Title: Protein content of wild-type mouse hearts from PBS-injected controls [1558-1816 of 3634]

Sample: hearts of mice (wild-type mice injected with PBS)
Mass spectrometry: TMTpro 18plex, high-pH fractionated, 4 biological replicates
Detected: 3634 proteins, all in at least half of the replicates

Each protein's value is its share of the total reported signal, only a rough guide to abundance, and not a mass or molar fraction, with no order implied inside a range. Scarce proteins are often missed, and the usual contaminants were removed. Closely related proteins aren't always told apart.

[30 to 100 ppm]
{"Symbol": "Abcb10", "Protein": "ATP-binding cassette sub-family B member 10, mitochondrial"}
{"Symbol": "Abcb7", "Protein": "Iron-sulfur clusters transporter ABCB7, mitochondrial"}
{"Symbol": "Abcf1", "Protein": "ATP-binding cassette sub-family F member 1"}
{"Symbol": "Acaca", "Protein": "Acetyl-CoA carboxylase 1"}
{"Symbol": "Acbd3", "Protein": "Golgi resident protein GCP60"}
{"Symbol": "Actr1b", "Protein": "Beta-centractin"}
{"Symbol": "Adhfe1", "Protein": "Hydroxyacid-oxoacid transhydrogenase, mitochondrial"}
{"Symbol": "Aldh1a1", "Protein": "Aldehyde dehydrogenase 1A1"}
{"Symbol": "Aldh7a1", "Protein": "Alpha-aminoadipic semialdehyde dehydrogenase"}
{"Symbol": "Anxa3", "Protein": "Annexin A3"}
{"Symbol": "Apoa2", "Protein": "Apolipoprotein A-II"}
{"Symbol": "Apoc1", "Protein": "Apolipoprotein C-I"}
{"Symbol": "Aqp1", "Protein": "Aquaporin-1"}
{"Symbol": "Arglu1", "Protein": "Arginine and glutamate-rich protein 1"}
{"Symbol": "Arpc3", "Protein": "Actin-related protein 2/3 complex subunit 3"}
{"Symbol": "Arpc5", "Protein": "Actin-related protein 2/3 complex subunit 5"}
{"Symbol": "Asb2", "Protein": "Ankyrin repeat and SOCS box protein 2"}
{"Symbol": "Atl2", "Protein": "Atlastin-2"}
{"Symbol": "Atl3", "Protein": "Atlastin-3"}
{"Symbol": "Atp6v0d1", "Protein": "V-type proton ATPase subunit d 1"}
{"Symbol": "Atxn2", "Protein": "Ataxin-2"}
{"Symbol": "Bckdk", "Protein": "Branched-chain alpha-ketoacid dehydrogenase kinase"}
{"Symbol": "C1qbp", "Protein": "Complement component 1 Q subcomponent-binding protein, mitochondrial"}
{"Symbol": "C4b", "Protein": "Complement C4-B"}
{"Symbol": "Cars2", "Protein": "Probable cysteine--tRNA ligase, mitochondrial"}
{"Symbol": "Cav3", "Protein": "Caveolin-3"}
{"Symbol": "Cbx1", "Protein": "Chromobox protein homolog 1"}
{"Symbol": "Ccar1", "Protein": "Cell division cycle and apoptosis regulator protein 1"}
{"Symbol": "Ccdc127", "Protein": "Coiled-coil domain-containing protein 127"}
{"Symbol": "Ccdc93", "Protein": "Coiled-coil domain-containing protein 93"}
{"Symbol": "Cd151", "Protein": "CD151 antigen"}
{"Symbol": "Cd200", "Protein": "OX-2 membrane glycoprotein"}
{"Symbol": "Cd300lg", "Protein": "CMRF35-like molecule 9"}
{"Symbol": "Cdk5rap3", "Protein": "CDK5 regulatory subunit-associated protein 3"}
{"Symbol": "CEFIP", "Protein": "Cardiac-enriched FHL2-interacting protein"}
{"Symbol": "Clic5", "Protein": "Chloride intracellular channel protein 5"}
{"Symbol": "Clint1", "Protein": "Clathrin interactor 1"}
{"Symbol": "Cma1", "Protein": "Chymase"}
{"Symbol": "Cmbl", "Protein": "Carboxymethylenebutenolidase homolog"}
{"Symbol": "Cmpk1", "Protein": "UMP-CMP kinase"}
{"Symbol": "Cndp2", "Protein": "Cytosolic non-specific dipeptidase"}
{"Symbol": "Cnn2", "Protein": "Calponin-2"}
{"Symbol": "Cnot1", "Protein": "CCR4-NOT transcription complex subunit 1"}
{"Symbol": "Col18a1", "Protein": "Collagen alpha-1(XVIII) chain"}
{"Symbol": "Col4a1", "Protein": "Collagen alpha-1(IV) chain"}
{"Symbol": "Cops5", "Protein": "COP9 signalosome complex subunit 5"}
{"Symbol": "Coq4", "Protein": "Ubiquinone biosynthesis protein COQ4 homolog, mitochondrial"}
{"Symbol": "Cox16", "Protein": "Cytochrome c oxidase assembly protein COX16 homolog, mitochondrial"}
{"Symbol": "Cpne3", "Protein": "Copine-3"}
{"Symbol": "Creld1", "Protein": "Protein disulfide isomerase Creld1"}
{"Symbol": "Cst3", "Protein": "Cystatin-C"}
{"Symbol": "Ctps1", "Protein": "CTP synthase 1"}
{"Symbol": "Cygb", "Protein": "Cytoglobin"}
{"Symbol": "Cyp4b1", "Protein": "Cytochrome P450 4B1"}
{"Symbol": "Ddx17", "Protein": "Probable ATP-dependent RNA helicase DDX17"}
{"Symbol": "Ddx23", "Protein": "RNA helicase"}
{"Symbol": "Dennd4c", "Protein": "DENN domain-containing protein 4C"}
{"Symbol": "Dhx15", "Protein": "ATP-dependent RNA helicase DHX15"}
{"Symbol": "Dmac2l", "Protein": "ATP synthase subunit s, mitochondrial"}
{"Symbol": "Dpep1", "Protein": "Dipeptidase 1"}
{"Symbol": "Dpt", "Protein": "Dermatopontin"}
{"Symbol": "Echdc1", "Protein": "Ethylmalonyl-CoA decarboxylase"}
{"Symbol": "Echdc2", "Protein": "Enoyl-CoA hydratase domain-containing protein 2, mitochondrial"}
{"Symbol": "Ecm1", "Protein": "Extracellular matrix protein 1"}
{"Symbol": "Eif3g", "Protein": "Eukaryotic translation initiation factor 3 subunit G"}
{"Symbol": "Eif3j1", "Protein": "Eukaryotic translation initiation factor 3 subunit J-A"}
{"Symbol": "Eif3k", "Protein": "Eukaryotic translation initiation factor 3 subunit K"}
{"Symbol": "Eif4e", "Protein": "Eukaryotic translation initiation factor 4E"}
{"Symbol": "Emc10", "Protein": "ER membrane protein complex subunit 10"}
{"Symbol": "Emc2", "Protein": "ER membrane protein complex subunit 2"}
{"Symbol": "Eml2", "Protein": "Echinoderm microtubule-associated protein-like 2"}
{"Symbol": "Endog", "Protein": "Endonuclease G, mitochondrial"}
{"Symbol": "Entpd1", "Protein": "Ectonucleoside triphosphate diphosphohydrolase 1"}
{"Symbol": "Epb42", "Protein": "Protein 4.2"}
{"Symbol": "Eps15l1", "Protein": "Epidermal growth factor receptor substrate 15-like 1"}
{"Symbol": "Erh", "Protein": "Enhancer of rudimentary homolog"}
{"Symbol": "Erp44", "Protein": "Endoplasmic reticulum resident protein 44"}
{"Symbol": "Esyt2", "Protein": "Extended synaptotagmin-2"}
{"Symbol": "Etfrf1", "Protein": "Electron transfer flavoprotein regulatory factor 1"}
{"Symbol": "Ethe1", "Protein": "Persulfide dioxygenase ETHE1, mitochondrial"}
{"Symbol": "Exoc1", "Protein": "Exocyst complex component 1"}
{"Symbol": "Fabp5", "Protein": "Fatty acid-binding protein 5"}
{"Symbol": "Fahd2a", "Protein": "Oxaloacetate tautomerase Fahd2a, mitochondrial"}
{"Symbol": "FAM120A", "Protein": "Constitutive coactivator of PPAR-gamma-like protein 1"}
{"Symbol": "Fars2", "Protein": "Phenylalanine--tRNA ligase, mitochondrial"}
{"Symbol": "Fdx1", "Protein": "Adrenodoxin, mitochondrial"}
{"Symbol": "Fmo1", "Protein": "Flavin-containing monooxygenase 1"}
{"Symbol": "Ftl1", "Protein": "Ferritin light chain 1"}
{"Symbol": "Gadd45gip1", "Protein": "Large ribosomal subunit protein mL64"}
{"Symbol": "Gbf1", "Protein": "Golgi-specific brefeldin A-resistance guanine nucleotide exchange factor 1"}
{"Symbol": "Gbp2", "Protein": "Guanylate-binding protein 2"}
{"Symbol": "Gbp6", "Protein": "Guanylate-binding protein 6"}
{"Symbol": "Gdpd1", "Protein": "Lysophospholipase D GDPD1"}
{"Symbol": "Git1", "Protein": "ARF GTPase-activating protein GIT1"}
{"Symbol": "Gls", "Protein": "Glutaminase kidney isoform, mitochondrial"}
{"Symbol": "Glyr1", "Protein": "Cytokine-like nuclear factor N-PAC"}
{"Symbol": "Gmps", "Protein": "GMP synthase [glutamine-hydrolyzing]"}
{"Symbol": "Gna13", "Protein": "Guanine nucleotide-binding protein subunit alpha-13"}
{"Symbol": "Gnb1", "Protein": "Guanine nucleotide-binding protein G(I)/G(S)/G(T) subunit beta-1"}
{"Symbol": "Gng12", "Protein": "Guanine nucleotide-binding protein G(I)/G(S)/G(O) subunit gamma-12"}
{"Symbol": "Golga5", "Protein": "Golgin subfamily A member 5"}
{"Symbol": "Gvin1", "Protein": "Interferon-induced very large GTPase 1"}
{"Symbol": "H2-Q10", "Protein": "H-2 class I histocompatibility antigen, Q10 alpha chain"}
{"Symbol": "Hgs", "Protein": "Hepatocyte growth factor-regulated tyrosine kinase substrate"}
{"Symbol": "Hras", "Protein": "GTPase HRas"}
{"Symbol": "Hsd17b11", "Protein": "Estradiol 17-beta-dehydrogenase 11"}
{"Symbol": "Hsd17b12", "Protein": "Very-long-chain 3-oxoacyl-CoA reductase"}
{"Symbol": "Htatip2", "Protein": "Protein HTATIP2"}
{"Symbol": "Iba57", "Protein": "Iron-sulfur cluster assembly factor IBA57, mitochondrial"}
{"Symbol": "Ilf2", "Protein": "Interleukin enhancer-binding factor 2"}
{"Symbol": "Impa1", "Protein": "Inositol monophosphatase 1"}
{"Symbol": "Insr", "Protein": "Insulin receptor"}
{"Symbol": "Irgm1", "Protein": "Immunity-related GTPase family M protein 1"}
{"Symbol": "Isca2", "Protein": "Iron-sulfur cluster assembly 2 homolog, mitochondrial"}
{"Symbol": "Ist1", "Protein": "IST1 homolog"}
{"Symbol": "Itga5", "Protein": "Integrin alpha-5"}
{"Symbol": "Itgav", "Protein": "Integrin alpha-V"}
{"Symbol": "Khsrp", "Protein": "Far upstream element-binding protein 2"}
{"Symbol": "Klc2", "Protein": "Kinesin light chain 2"}
{"Symbol": "Klhl40", "Protein": "Kelch-like protein 40"}
{"Symbol": "Klk14", "Protein": "Kallikrein-14"}
{"Symbol": "Lcp1", "Protein": "Plastin-2"}
{"Symbol": "Ldah", "Protein": "Lipid droplet-associated hydrolase"}
{"Symbol": "Lemd2", "Protein": "LEM domain-containing protein 2"}
{"Symbol": "Lima1", "Protein": "LIM domain and actin-binding protein 1"}
{"Symbol": "Lman2", "Protein": "Vesicular integral-membrane protein VIP36"}
{"Symbol": "Luc7l2", "Protein": "Putative RNA-binding protein Luc7-like 2"}
{"Symbol": "Luc7l3", "Protein": "Luc7-like protein 3"}
{"Symbol": "Lypla1", "Protein": "Acyl-protein thioesterase 1"}
{"Symbol": "M6pr", "Protein": "Cation-dependent mannose-6-phosphate receptor"}
{"Symbol": "Maip1", "Protein": "m-AAA protease-interacting protein 1, mitochondrial"}
{"Symbol": "Mapk1", "Protein": "Mitogen-activated protein kinase 1"}
{"Symbol": "Mapkapk2", "Protein": "MAP kinase-activated protein kinase 2"}
{"Symbol": "Mcpt4", "Protein": "Mast cell protease 4"}
{"Symbol": "Me1", "Protein": "NADP-dependent malic enzyme"}
{"Symbol": "Mfap5", "Protein": "Microfibrillar-associated protein 5"}
{"Symbol": "Mix23", "Protein": "Protein MIX23"}
{"Symbol": "Mlf1", "Protein": "Myeloid leukemia factor 1"}
{"Symbol": "Mmrn1", "Protein": "Multimerin-1"}
{"Symbol": "Mrpl1", "Protein": "Large ribosomal subunit protein uL1m"}
{"Symbol": "Mrpl43", "Protein": "Large ribosomal subunit protein mL43"}
{"Symbol": "Mrpl53", "Protein": "Large ribosomal subunit protein mL53"}
{"Symbol": "Mrpl58", "Protein": "Large ribosomal subunit protein mL62"}
{"Symbol": "Mrps18a", "Protein": "Large ribosomal subunit protein mL66"}
{"Symbol": "Mrps21", "Protein": "Small ribosomal subunit protein bS21m"}
{"Symbol": "Mrps23", "Protein": "Small ribosomal subunit protein mS23"}
{"Symbol": "Mrps28", "Protein": "Small ribosomal subunit protein bS1m"}
{"Symbol": "Mrrf", "Protein": "Ribosome-recycling factor, mitochondrial"}
{"Symbol": "Mtatp8", "Protein": "ATP synthase F(0) complex subunit 8"}
{"Symbol": "Mtch1", "Protein": "Mitochondrial carrier homolog 1"}
{"Symbol": "Mtor", "Protein": "Serine/threonine-protein kinase mTOR"}
{"Symbol": "Myh1", "Protein": "Myosin-1"}
{"Symbol": "Myo1d", "Protein": "Unconventional myosin-Id"}
{"Symbol": "Naa15", "Protein": "N-alpha-acetyltransferase 15, NatA auxiliary subunit"}
{"Symbol": "Naprt", "Protein": "Nicotinate phosphoribosyltransferase"}
{"Symbol": "Nek9", "Protein": "Serine/threonine-protein kinase Nek9"}
{"Symbol": "Nit2", "Protein": "Omega-amidase NIT2"}
{"Symbol": "Nppa", "Protein": "Natriuretic peptides A"}
{"Symbol": "Nt5c1a", "Protein": "Cytosolic 5'-nucleotidase 1A"}
{"Symbol": "Nubpl", "Protein": "Iron-sulfur cluster transfer protein NUBPL"}
{"Symbol": "Nup205", "Protein": "Nucleoporin 205"}
{"Symbol": "Ogt", "Protein": "UDP-N-acetylglucosamine--peptide N-acetylglucosaminyltransferase 110 kDa subunit"}
{"Symbol": "Ola1", "Protein": "Obg-like ATPase 1"}
{"Symbol": "Palm", "Protein": "Paralemmin-1"}
{"Symbol": "Pank4", "Protein": "4'-phosphopantetheine phosphatase"}
{"Symbol": "Parp1", "Protein": "Poly [ADP-ribose] polymerase 1"}
{"Symbol": "Pitpnb", "Protein": "Phosphatidylinositol transfer protein beta isoform"}
{"Symbol": "Plekha6", "Protein": "Pleckstrin homology domain-containing family A member 6"}
{"Symbol": "Plin5", "Protein": "Perilipin-5"}
{"Symbol": "Pm20d2", "Protein": "Xaa-Arg dipeptidase"}
{"Symbol": "Podxl", "Protein": "Podocalyxin"}
{"Symbol": "Poldip2", "Protein": "Polymerase delta-interacting protein 2"}
{"Symbol": "Ppid", "Protein": "Peptidyl-prolyl cis-trans isomerase D"}
{"Symbol": "Ppp1r13l", "Protein": "RelA-associated inhibitor"}
{"Symbol": "Ppp2r3a", "Protein": "3222402P14Rik protein"}
{"Symbol": "Ppp2r5d", "Protein": "Serine/threonine-protein phosphatase 2A 56 kDa regulatory subunit"}
{"Symbol": "Ppp2r5e", "Protein": "Serine/threonine-protein phosphatase 2A 56 kDa regulatory subunit epsilon isoform"}
{"Symbol": "Ppp3ca", "Protein": "Protein phosphatase 3 catalytic subunit alpha"}
{"Symbol": "Ppt1", "Protein": "Palmitoyl-protein thioesterase 1"}
{"Symbol": "Prmt1", "Protein": "Protein arginine N-methyltransferase 1"}
{"Symbol": "Psma2", "Protein": "Proteasome subunit alpha type-2"}
{"Symbol": "Psmb2", "Protein": "Proteasome subunit beta type-2"}
{"Symbol": "Psmd5", "Protein": "26S proteasome non-ATPase regulatory subunit 5"}
{"Symbol": "Ptcd2", "Protein": "Pentatricopeptide repeat-containing protein 2, mitochondrial"}
{"Symbol": "Ptrh2", "Protein": "Peptidyl-tRNA hydrolase 2, mitochondrial"}
{"Symbol": "Puf60", "Protein": "Poly(U)-binding-splicing factor PUF60"}
{"Symbol": "Pxmp2", "Protein": "Peroxisomal membrane protein 2"}
{"Symbol": "Q8VE95", "Protein": "UPF0598 protein C8orf82 homolog"}
{"Symbol": "Qdpr", "Protein": "Dihydropteridine reductase"}
{"Symbol": "Rabgap1", "Protein": "Rab GTPase-activating protein 1"}
{"Symbol": "Rabgap1l", "Protein": "Rab GTPase-activating protein 1-like"}
{"Symbol": "Rap1a", "Protein": "Ras-related protein Rap-1A"}
{"Symbol": "Raph1", "Protein": "Ras association (RalGDS/AF-6) and pleckstrin homology domains 1"}
{"Symbol": "Rars2", "Protein": "Probable arginine--tRNA ligase, mitochondrial"}
{"Symbol": "Rbbp4", "Protein": "Histone-binding protein RBBP4"}
{"Symbol": "Rbm3", "Protein": "RNA-binding protein 3"}
{"Symbol": "Rheb", "Protein": "GTP-binding protein Rheb"}
{"Symbol": "Romo1", "Protein": "Reactive oxygen species modulator 1"}
{"Symbol": "Rpl22", "Protein": "Large ribosomal subunit protein eL22"}
{"Symbol": "Rpl27a", "Protein": "Large ribosomal subunit protein uL15"}
{"Symbol": "Rpl36", "Protein": "Large ribosomal subunit protein eL36"}
{"Symbol": "Rplp1", "Protein": "Large ribosomal subunit protein P1"}
{"Symbol": "Rps27l", "Protein": "Small ribosomal subunit protein eS27-like"}
{"Symbol": "Rrad", "Protein": "GTP-binding protein RAD"}
{"Symbol": "Rtn2", "Protein": "Reticulon-2"}
{"Symbol": "S100a11", "Protein": "Protein S100-A11"}
{"Symbol": "Sbds", "Protein": "Ribosome maturation protein SBDS"}
{"Symbol": "Sec13", "Protein": "Protein SEC13 homolog"}
{"Symbol": "Sec61b", "Protein": "Protein transport protein Sec61 subunit beta"}
{"Symbol": "Serpina1d", "Protein": "Alpha-1-antitrypsin 1-4"}
{"Symbol": "Sgpl1", "Protein": "Sphingosine-1-phosphate lyase 1"}
{"Symbol": "Sirt2", "Protein": "NAD-dependent protein deacetylase sirtuin-2"}
{"Symbol": "Sirt5", "Protein": "NAD-dependent protein deacylase sirtuin-5, mitochondrial"}
{"Symbol": "Slc44a2", "Protein": "Choline transporter-like protein 2"}
{"Symbol": "Sltm", "Protein": "SAFB-like transcription modulator"}
{"Symbol": "Smpd2", "Protein": "Sphingomyelin phosphodiesterase 2"}
{"Symbol": "Snrpa1", "Protein": "U2 small nuclear ribonucleoprotein A'"}
{"Symbol": "Snrpb", "Protein": "Small nuclear ribonucleoprotein-associated protein B"}
{"Symbol": "Snrpd2", "Protein": "Small nuclear ribonucleoprotein Sm D2"}
{"Symbol": "Son", "Protein": "Protein SON"}
{"Symbol": "Spag9", "Protein": "C-Jun-amino-terminal kinase-interacting protein 4"}
{"Symbol": "Sri", "Protein": "Sorcin"}
{"Symbol": "Srp54", "Protein": "Signal recognition particle subunit SRP54"}
{"Symbol": "Srprb", "Protein": "Signal recognition particle receptor subunit beta"}
{"Symbol": "Srsf4", "Protein": "Serine/arginine-rich splicing factor 4"}
{"Symbol": "Stat5a", "Protein": "Signal transducer and activator of transcription 5A"}
{"Symbol": "Stau1", "Protein": "Double-stranded RNA-binding protein Staufen homolog 1"}
{"Symbol": "Stt3a", "Protein": "Dolichyl-diphosphooligosaccharide--protein glycosyltransferase subunit STT3A"}
{"Symbol": "Sun1", "Protein": "SUN domain-containing protein 1"}
{"Symbol": "Suox", "Protein": "Sulfite oxidase, mitochondrial"}
{"Symbol": "Synj2bp", "Protein": "Synaptojanin-2-binding protein"}
{"Symbol": "Tars2", "Protein": "Threonine--tRNA ligase, mitochondrial"}
{"Symbol": "Tmed4", "Protein": "Transmembrane emp24 domain-containing protein 4"}
{"Symbol": "Tmem11", "Protein": "Transmembrane protein 11, mitochondrial"}
{"Symbol": "Tnfaip8", "Protein": "Tumor necrosis factor alpha-induced protein 8"}
{"Symbol": "Tpp1", "Protein": "Tripeptidyl-peptidase 1"}
{"Symbol": "Tpp2", "Protein": "Tripeptidyl-peptidase 2"}
{"Symbol": "Tra2b", "Protein": "Transformer-2 protein homolog beta"}
{"Symbol": "Trappc3", "Protein": "Trafficking protein particle complex subunit 3"}
{"Symbol": "Trip12", "Protein": "E3 ubiquitin-protein ligase TRIP12"}
{"Symbol": "Tsg101", "Protein": "Tumor susceptibility gene 101 protein"}
{"Symbol": "Tubb5", "Protein": "Tubulin beta-5 chain"}
{"Symbol": "Txnrd2", "Protein": "Thioredoxin reductase 2, mitochondrial"}
{"Symbol": "U2af2", "Protein": "Splicing factor U2AF 65 kDa subunit"}
{"Symbol": "Ubl4a", "Protein": "Ubiquitin-like protein 4A"}
{"Symbol": "Ubxn6", "Protein": "UBX domain-containing protein 6"}
{"Symbol": "Uqcc1", "Protein": "Ubiquinol-cytochrome c reductase complex assembly factor 1"}
{"Symbol": "Uqcc2", "Protein": "Ubiquinol-cytochrome c reductase complex assembly factor 2"}
{"Symbol": "Usp24", "Protein": "Ubiquitin carboxyl-terminal hydrolase 24"}
{"Symbol": "Vcan", "Protein": "Versican core protein"}
{"Symbol": "Vps13d", "Protein": "Vacuolar protein sorting 13D"}
{"Symbol": "Vps25", "Protein": "Vacuolar protein-sorting-associated protein 25"}
{"Symbol": "Vps36", "Protein": "Vacuolar protein-sorting-associated protein 36"}
{"Symbol": "Vps4a", "Protein": "Vacuolar protein sorting-associated protein 4A"}
{"Symbol": "Vwa1", "Protein": "von Willebrand factor A domain-containing protein 1"}
{"Symbol": "Wars1", "Protein": "Tryptophan--tRNA ligase, cytoplasmic"}
{"Symbol": "Wnk1", "Protein": "Serine/threonine-protein kinase WNK1"}
{"Symbol": "Yars2", "Protein": "Tyrosine--tRNA ligase, mitochondrial"}
{"Symbol": "Ybx1", "Protein": "Y-box-binding protein 1"}